# Pfmc-2TM Maurer's cleft two transmembrane protein (PF3D7_0601200), Plasmodium falciparum

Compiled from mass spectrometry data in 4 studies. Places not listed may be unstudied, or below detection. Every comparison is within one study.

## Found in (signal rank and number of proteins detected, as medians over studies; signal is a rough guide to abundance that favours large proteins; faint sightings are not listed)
  cultured cells — rank 310 of 3800 (2 studies, 110 to 500)
  asexual blood stage (Plasmodium falciparum with Homo sapiens) — rank 1200 of 5900 (1 study)
  cultured cells (Plasmodium falciparum with Homo sapiens) — rank 1600 of 2600 (1 study)
  gametocytes — rank 2300 of 4700 (1 study)

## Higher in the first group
  Plasmodium falciparum gametocytes in cultured human red blood cells | GD1 knockout vs wild type, day 3 | 2.7-fold (n=5)

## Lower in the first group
  Plasmodium falciparum IGP2 gametocytes in cultured human red blood cells | DPL deletion vs wild type, day 6 | 2.1-fold (n=4)
  Plasmodium falciparum IGP2 gametocytes in cultured human red blood cells | DPL deletion vs wild type, day 9 | 2-fold (n=4)
  Plasmodium falciparum IGP2 gametocytes in cultured human red blood cells | DPL deletion vs wild type, day 12 | 2.2-fold (n=4)